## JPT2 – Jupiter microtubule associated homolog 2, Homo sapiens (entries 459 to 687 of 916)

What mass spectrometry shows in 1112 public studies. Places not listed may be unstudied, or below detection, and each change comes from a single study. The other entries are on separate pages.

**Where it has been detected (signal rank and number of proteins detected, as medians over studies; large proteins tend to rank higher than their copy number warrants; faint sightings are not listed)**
- TT cells: rank 2400 of 8100 (1 study)
- iPSC-derived neurons: rank 2200 of 6800 (6 studies, 770 to 4500)
- LOUCY cells: rank 1600 of 3600 (1 study)
- platelets: rank 1600 of 3500 (4 studies, 1300 to 2300)
- SW1463 cells: rank 2500 of 8600 (1 study)
- mesangial cells: rank 2200 of 6800 (1 study)
- HMEC-1 cells: rank 1600 of 3300 (1 study)
- lung tumor: rank 2000 of 5300 (2 studies, 1600 to 2300)
- pancreatic duct-like organoids: rank 1800 of 4200 (1 study)
- H1944 cells: rank 1400 of 2700 (1 study)
- bone marrow mesenchymal progenitor cells: rank 1600 of 3500 (1 study)
- SK-N-SH cells (Homo sapiens with Japanese encephalitis virus): rank 1500 of 3200 (1 study)
- synovial fibroblasts: rank 1700 of 4100 (2 studies, 320 to 3200)
- SK-MEL-28 cells: rank 2300 of 7000 (2 studies, 1800 to 2700)
- glioblastoma tumor: rank 1500 of 3100 (1 study)
- DKFZ-BT40 cells: rank 2100 of 5600 (1 study)
- MEG-01 cells: rank 2300 of 7300 (2 studies, 910 to 3800)
- JeKo-1 cells: rank 2000 of 5500 (1 study)
- SK-N-SH cells (Homo sapiens with West Nile virus): rank 1600 of 3200 (1 study)
- microglia: rank 2400 of 7200 (1 study)
- Kasumi-1 cells: rank 1900 of 4500 (3 studies, 1500 to 3000)
- lymphoblastoid cells: rank 1700 of 3600 (2 studies, 1500 to 1800)
- SK-N-SH cells: rank 1600 of 3300 (1 study)
- SK-MEL-239 cells: rank 1900 of 4700 (1 study)
- placenta barrier model: rank 2300 of 7000 (1 study)
- stem cell-derived cerebral organoids: rank 2100 of 5600 (1 study)
- LN-18 cells: rank 1300 of 2300 (1 study)
- BT-20 cells: rank 2200 of 6000 (2 studies, 1700 to 2700)
- induced hepatocytes: rank 2200 of 5900 (1 study)
- MEL202 R625G-DEG cells: rank 2500 of 7900 (1 study)
- EOL-1 cells: rank 2200 of 5900 (1 study)
- JJN-3 cells: rank 2600 of 8400 (1 study)
- cardiac fibroblasts: rank 1600 of 3200 (2 studies, 1500 to 1800)
- tonsil: rank 2000 of 5000 (1 study)
- amniotic fluid cells: rank 1500 of 2700 (1 study)
- choroid plexus organoids: rank 2300 of 6300 (1 study)
- thymus: rank 1600 of 3100 (1 study)
- LGG275 astrocytoma cells: rank 2100 of 5300 (1 study)
- THP-1 macrophages: rank 2100 of 5200 (6 studies, 1100 to 3200)
- ARPE-19 cells: rank 2400 of 6600 (2 studies, 1300 to 3400)
- MKL-1 cells (Homo sapiens with Merkel cell polyomavirus): rank 1800 of 3900 (1 study)
- proximal tubular epithelial cells: rank 2300 of 6400 (1 study)
- 451Lu cells: rank 1800 of 4000 (1 study)
- NB4 cells: rank 2300 of 6000 (1 study)
- MDA-MB-468 cells: rank 2200 of 5600 (5 studies, 1300 to 2800)
- D283 Med cells: rank 2900 of 9600 (1 study)
- high-grade glioma: rank 1400 of 2300 (1 study)
- HFF-1 cells (Homo sapiens with Human betaherpesvirus 5): rank 2100 of 5100 (1 study)
- A549 cells (Homo sapiens with Influenza A virus): rank 2500 of 7100 (4 studies, 940 to 3000)
- pericytes: rank 2400 of 6500 (1 study)
- foreskin fibroblasts: rank 2100 of 4900 (2 studies, 1600 to 2500)
- OCI-AML3 cells: rank 2000 of 4300 (3 studies, 1100 to 2100)
- H4 neuroglioma cells: rank 1800 of 3500 (1 study)
- skin: rank 2000 of 4700 (3 studies, 2000 to 2400)
- CuFi-5 cells: rank 1800 of 3700 (1 study)
- SeAx cells: rank 1800 of 3500 (1 study)
- THP-1 cells (Homo sapiens with Semliki Forest virus): rank 2100 of 4900 (1 study)
- OCI-AML5 cells: rank 2300 of 5900 (1 study)
- cardiac organoids: rank 2200 of 5200 (2 studies, 1300 to 3100)
- diffuse intrinsic pontine glioma cells: rank 1900 of 3800 (1 study)
- DU145 cells: rank 2400 of 6200 (2 studies, 790 to 4000)
- KYSE-270 cells: rank 2800 of 8300 (1 study)
- iPSC-derived microglia: rank 2400 of 6500 (1 study)
- KBM-7 cells: rank 2700 of 7500 (1 study)
- OCI cells: rank 1600 of 2900 (1 study)
- Huh7 cells (Homo sapiens with SARS coronavirus): rank 2500 of 6500 (1 study)
- Ewing sarcoma xenograft tumors (Homo sapiens with Mus musculus): rank 2300 of 5600 (1 study)
- liver: rank 2200 of 5300 (7 studies, 1400 to 3400)
- intestinal organoid monolayers (Homo sapiens with microbial community): rank 2400 of 6300 (1 study)
- regulatory T cells: rank 1700 of 3100 (1 study)
- retinal pigment epithelium: rank 2600 of 7100 (1 study)
- glioblastoma primary cells: rank 1700 of 3200 (1 study)
- adipose-derived stem cells: rank 1700 of 3100 (1 study)
- internal thoracic artery endothelial cells: rank 1700 of 3000 (1 study)
- pancreatic cancer cells: rank 2400 of 6300 (3 studies, 1200 to 4600)
- bone marrow leukemic blasts: rank 1400 of 2200 (1 study)
- NUGC cells: rank 1500 of 2200 (1 study)
- granulosa cells: rank 2000 of 4000 (4 studies, 840 to 2800)
- MKN45 cells: rank 1600 of 2400 (1 study)
- bone marrow mesenchymal stromal cells: rank 2400 of 5800 (1 study)
- SaOS-2 cells: rank 2600 of 7000 (1 study)
- C1R cells: rank 1500 of 2200 (1 study)
- QH cells: rank 1900 of 3500 (1 study)
- blood platelets: rank 1900 of 3700 (2 studies, 1300 to 2500)
- cortical neurons: rank 1500 of 2200 (1 study)
- PC-3 and PC-3M cells: rank 1600 of 2600 (1 study)
- CD3+ T cells: rank 1800 of 3100 (1 study)
- peripheral blood mononuclear cells: rank 2500 of 5900 (3 studies, 1800 to 3900)
- ascending colon: rank 1500 of 2300 (1 study)
- bone marrow plasma cells: rank 2100 of 4400 (2 studies, 1600 to 2600)
- conventional CD4+ T cells: rank 1800 of 3000 (1 study)
- CD8+ T cells: rank 1700 of 2600 (1 study)
- colon: rank 2200 of 4600 (4 studies, 1900 to 2600)
- organotypic epidermis: rank 2700 of 6700 (1 study)
- SCC13 cells: rank 2200 of 4400 (1 study)
- heart left ventricle: rank 2400 of 5500 (3 studies, 1500 to 3000)
- activated CD4+ T cells: rank 1900 of 3400 (1 study)
- MDA-MB-231-LM2 cells: rank 2500 of 5600 (1 study)
- DKFZ-BT66 cells: rank 2500 of 5700 (1 study)
- H4 cells: rank 2400 of 5100 (1 study)
- WaGa cells (Homo sapiens with Merkel cell polyomavirus): rank 2100 of 4200 (1 study)
- cortical plate: rank 1700 of 2600 (1 study)
- HepaRG cells: rank 1600 of 2400 (1 study)
- SU.86.86 cells: rank 3000 of 7900 (1 study)
- osteoblasts: rank 2800 of 7100 (1 study)
- kidney: rank 1900 of 3000 (2 studies, 1100 to 2700)
- LM2 cells: rank 2900 of 7400 (1 study)
- U251 cells: rank 2500 of 5400 (3 studies, 440 to 2500)
- carotid atherosclerotic plaque: rank 2300 of 4400 (1 study)
- memory T cells: rank 2500 of 5500 (1 study)
- naive T cells: rank 2500 of 5400 (1 study)
- lung microvascular endothelial cells: rank 2300 of 4600 (1 study)
- A549 cells (Homo sapiens with Influenza B virus): rank 2500 of 5300 (1 study)
- iPSC-derived macrophages: rank 2500 of 5300 (3 studies, 1900 to 6300)
- Ishikawa cells: rank 2900 of 6800 (1 study)
- A673 cells: rank 2700 of 5900 (2 studies, 2500 to 2800)
- aortic valve: rank 2200 of 3800 (1 study)
- HT-1080 cells: rank 2500 of 5000 (5 studies, 1800 to 2900)
- hepatocyte spheroids: rank 2100 of 3400 (2 studies, 1900 to 2300)
- induced regulatory T cells: rank 2100 of 3500 (1 study)
- myotubes: rank 2100 of 3500 (2 studies, 1200 to 3100)
- bone marrow stromal stem cells: rank 2200 of 3700 (1 study)
- cardiac microtissue: rank 2100 of 3300 (1 study)
- right atrium: rank 2600 of 5200 (1 study)
- SNU-423 cells: rank 3000 of 6600 (1 study)
- left ventricle myocardium: rank 1900 of 2800 (1 study)
- AML cells: rank 2800 of 5800 (4 studies, 1000 to 3900)
- cancer-associated fibroblasts: rank 2900 of 6400 (1 study)
- liver spheroids: rank 2800 of 5900 (1 study)
- kidney cortex: rank 2200 of 3600 (2 studies, 670 to 3700)
- cortical organoids: rank 2600 of 4800 (3 studies, 700 to 2900)
- CD34+ bone marrow cells: rank 2400 of 4100 (1 study)
- PEO1 cells: rank 3000 of 6300 (1 study)
- rectal cancer: rank 2400 of 4000 (1 study)
- white matter: rank 2700 of 5200 (2 studies, 2100 to 3400)
- CD4+ CAR-T cells: rank 2700 of 5100 (1 study)
- OECM-1 cells: rank 3100 of 6700 (1 study)
- liver sinusoidal endothelial cells: rank 3100 of 6800 (1 study)
- acute myeloid leukemia cells: rank 2500 of 4300 (1 study)
- colon mucosa: rank 2200 of 3300 (1 study)
- left ventricle: rank 2700 of 5000 (5 studies, 1600 to 3300)
- cultured cancer cells: rank 3500 of 8300 (1 study)
- skin-derived mast cells: rank 2400 of 4100 (1 study)
- iPSC-derived cardiac cells: rank 3200 of 6800 (1 study)
- COR-L24 cells: rank 3600 of 8500 (1 study)
- brain: rank 2300 of 3700 (2 studies, 1500 to 3200)
- skeletal muscle: rank 2500 of 4200 (3 studies, 1300 to 3200)
- OE19 cells: rank 2200 of 3200 (1 study)
- NCI-H929 cells: rank 3600 of 8500 (1 study)
- OV231 cells: rank 3400 of 7200 (1 study)
- KM12SM cells: rank 3300 of 6700 (1 study)
- glioma stem cells: rank 3700 of 8500 (2 studies, 3000 to 4500)
- MDA-MB-415 cells: rank 2600 of 4000 (1 study)
- substantia nigra: rank 2900 of 5000 (2 studies, 2800 to 2900)
- hepatic progenitor cells: rank 2400 of 3400 (1 study)
- astrocytes (Homo sapiens with Severe acute respiratory syndrome coronavirus 2): rank 3100 of 5600 (1 study)
- PeTa cells: rank 2500 of 3700 (1 study)
- AML blasts: rank 3000 of 5000 (1 study)
- exocrine pancreas parenchyma: rank 3200 of 5900 (1 study)
- monocyte-derived macrophages: rank 3200 of 5800 (5 studies, 1200 to 3800)
- hippocampus: rank 2700 of 4100 (2 studies, 2600 to 2800)
- THP-1 macrophages (Homo sapiens with Vaccinia virus): rank 3700 of 7200 (1 study)
- anterior lens capsule: rank 3200 of 5500 (1 study)
- gingival fibroblasts (Homo sapiens with Human alphaherpesvirus 1): rank 3100 of 5200 (1 study)
- coronary artery smooth muscle cells: rank 2700 of 4000 (1 study)
- endometrium: rank 2700 of 4000 (1 study)
- endothelial cells: rank 2900 of 4300 (1 study)
- urinary bladder: rank 3000 of 4600 (1 study)
- peripheral blood leukemia cells: rank 3400 of 5800 (1 study)
- liver metastasis: rank 3800 of 7000 (1 study)
- CD4+CCR6+ T cells: rank 3200 of 5000 (1 study)
- Hep3B2.1-7 cells: rank 3700 of 6600 (1 study)
- cervical squamous cell carcinoma cells: rank 3700 of 6300 (1 study)
- KM12C cells: rank 3800 of 6800 (1 study)
- astrocytes (Homo sapiens with Human immunodeficiency virus 1 with Severe acute respiratory syndrome coronavirus 2): rank 3500 of 5600 (1 study)
- jejunal mucosa: rank 3800 of 6400 (1 study)
- KM12L4a cells: rank 3600 of 5600 (1 study)
- fibroblasts (Homo sapiens with Human betaherpesvirus 5): rank 4000 of 6900 (1 study)
- 1321N1 cells: rank 5000 of 11000 (1 study)
- Hs 578T cells: rank 3600 of 5500 (1 study)
- left atrium: rank 3500 of 5300 (1 study)
- articular chondrocytes: rank 4200 of 7200 (1 study)
- tumor pericytes: rank 3700 of 5600 (1 study)
- metastatic pancreatic ductal adenocarcinoma tumor: rank 4300 of 7000 (1 study)
- HFFF-TERT fibroblasts (Homo sapiens with human cytomegalovirus): rank 3900 of 5800 (1 study)
- jejunal enterocytes: rank 4200 of 6200 (1 study)
- synovial membrane: rank 4600 of 7000 (1 study)
- valve interstitial cells: rank 5200 of 7600 (1 study)

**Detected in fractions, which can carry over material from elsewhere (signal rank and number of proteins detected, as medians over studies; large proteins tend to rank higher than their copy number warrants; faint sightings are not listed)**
- UL3 cells, acid-soluble proteins: rank 30 of 340 (1 study)
- MDA-MB-231 cells, perchloric acid-soluble fraction: rank 43 of 540 (1 study)
- SW480 cells, culture medium: rank 420 of 5100 (1 study)
- colorectal cancer cell lines, culture medium: rank 420 of 4100 (1 study)
- LS1034 cells, culture medium: rank 550 of 5700 (1 study)
- MDA-MB-231 cells, cytosol: rank 550 of 4200 (1 study)
- breast cancer cell lines, culture medium: rank 380 of 1500 (1 study)
- iPSC-derived motor neurons, synaptosomes: rank 590 of 3300 (1 study)
- seminal plasma, extracellular vesicles: rank 520 of 2200 (1 study)
- lung cancer cell lines, culture medium: rank 710 of 4100 (1 study)
- brain microvascular endothelial cells, culture medium: rank 460 of 1700 (1 study)
- PANC-1 cells, culture medium: rank 600 of 2800 (1 study)
- iPSC-derived astrocytes, culture medium: rank 640 of 3100 (1 study)
- umbilical vein endothelial cells, mitochondria (Homo sapiens with Acinetobacter baumannii): rank 580 of 2600 (1 study)
- HD-MB03 cells, nucleus: rank 540 of 2200 (1 study)
- HEK293 cells, mitochondria: rank 1000 of 7000 (2 studies, 520 to 1500)
- WI-26 fibroblasts, culture medium: rank 570 of 2000 (1 study)
- pancreatic ductal adenocarcinoma cells, secretome: rank 720 of 3100 (1 study)
- pancreatic cancer cell lines, culture medium: rank 830 of 4100 (1 study)
- HEK293 cells, culture medium: rank 670 of 2500 (1 study)
- cancer-associated fibroblasts, culture medium: rank 860 of 4100 (1 study)
- fibroblasts, cytosol (Homo sapiens with Murine respirovirus): rank 1000 of 5900 (1 study)
- fibroblasts, cytosol: rank 1100 of 6100 (1 study)
- colorectal cancer organoids, culture medium: rank 830 of 3700 (1 study)
- hippocampus, lysis buffer extract: rank 910 of 4300 (1 study)
- KG-1a cells, SMA-resistant membranes: rank 770 of 2700 (1 study)
- hippocampus, RIPA buffer extract: rank 1000 of 4200 (1 study)
- MDA-MB-231 cells, membranes: rank 1100 of 4300 (1 study)
- HNSCC cell lines, culture medium: rank 900 of 3000 (1 study)
- BLaER1 cells, chromatin: rank 1100 of 4800 (1 study)
- HEK293 cells, nucleoplasm: rank 1100 of 4000 (1 study)
- A549 cells, early endosomes (Homo sapiens with Influenza A virus): rank 1600 of 7400 (1 study)
- engineered vascular tissue, soluble extract: rank 1900 of 8100 (1 study)
- A549 cells, late endosomes (Homo sapiens with Influenza A virus): rank 1800 of 7200 (1 study)
- HEK293F cells, cytoplasm: rank 1700 of 5700 (1 study)

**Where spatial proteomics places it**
- cytosol: HEK293 cells, SGBS adipocytes, SGBS preadipocytes, A549 cells
- nucleus: U2OS cells, Flp-In 293 cells

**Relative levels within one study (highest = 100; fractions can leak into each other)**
- kidney cancer cell lines 100, haematopoietic and lymphoid cancer cell lines 89, bone cancer cell lines 75, breast cancer cell lines 63, down to central nervous system cancer cell lines 30
- neural progenitor cells 100, induced pluripotent stem cells 73, cortical neurons 38
- embryoid bodies 100, induced pluripotent stem cells 89, foreskin fibroblasts 56
- HT-29 cells 100, induced pluripotent stem cells 77, RKO cells 45